PS 18:0_22:3

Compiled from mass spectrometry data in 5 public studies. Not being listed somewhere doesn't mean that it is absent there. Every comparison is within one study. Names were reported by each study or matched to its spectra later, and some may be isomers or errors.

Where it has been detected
- A549 cells (Homo sapiens): 1 study
- A549 cells (Homo sapiens with Rickettsia parkeri): 1 study
- U2OS cells (Homo sapiens): 1 study
- MIA PaCa-2 cells (Homo sapiens): 1 study
- dorsolateral prefrontal cortex (Homo sapiens): 1 study
- bone marrow-derived macrophages (Mus musculus): 1 study